rpsB Small ribosomal subunit protein uS2 in Staphylococcus aureus

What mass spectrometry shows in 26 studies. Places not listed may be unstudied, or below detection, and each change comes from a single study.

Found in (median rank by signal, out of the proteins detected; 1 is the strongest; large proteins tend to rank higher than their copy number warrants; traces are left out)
• cultured cells — no. 46 of 1300 (20 studies, middle half 34 to 63)

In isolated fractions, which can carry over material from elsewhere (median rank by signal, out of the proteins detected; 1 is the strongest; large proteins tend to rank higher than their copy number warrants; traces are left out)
• cultured cells, cytoplasm — no. 49 of 730 (1 study)
• cultured cells, cell surface — no. 97 of 560 (3 studies, 56 to 110)
• cultured cells, insoluble fraction — no. 120 of 600 (1 study)
• cultured cells, culture medium — no. 140 of 590 (3 studies, 120 to 220)

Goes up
• Staphylococcus aureus Newman cells recovered from titanium discs after 24 h; nanopillar surface NW-850-5 vs smooth titanium control surface: 1.9-fold (n=3)
• Staphylococcus aureus USA300 JE2 strains grown in Mueller-Hinton broth; monensin-resistant mutant 2 vs susceptible parent strain: 1.4-fold (n=2)
• Staphylococcus aureus USA300 JE2 strains grown in Mueller-Hinton broth; monensin-resistant mutant 4 vs susceptible parent strain: 1.5-fold (n=2)

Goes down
• Staphylococcus aureus strain BPH2819 cultured cells; pooled human serum (2 h) vs RPMI 1640 medium (2 h): 1.8-fold (n=6)
• ciprofloxacin-resistant Staphylococcus aureus (strain NCTC 8325 background); A549 cell infection environment vs TSB medium: 1.6-fold (n=3)
• Staphylococcus aureus USA300 JE2 cultures in BHI broth; cefazolin (16 µg/mL) vs untreated: 1.7-fold (n=3)